## Arabidopsis thaliana SCC2 – Sister chromatid cohesion protein SCC2 [A5HEI1]

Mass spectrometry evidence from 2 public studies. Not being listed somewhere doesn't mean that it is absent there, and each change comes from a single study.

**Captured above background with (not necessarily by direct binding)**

histone H2B-TurboID pull-down vs nuclear TurboID-YFP control [biotin-labelled streptavidin pull-downs from transgenic Arabidopsis thaliana seedlings expressing nuclear TurboID-YFP]: 2.6× (n=3)
AP1 pull-down vs YFP alone [GFP-trap pull-downs from nuclei of Arabidopsis thaliana shoot tissue]: 5.3× (n=3)
CHR4 pull-down vs YFP alone [GFP-trap pull-downs from nuclei of Arabidopsis thaliana shoot tissue]: 13× (n=3)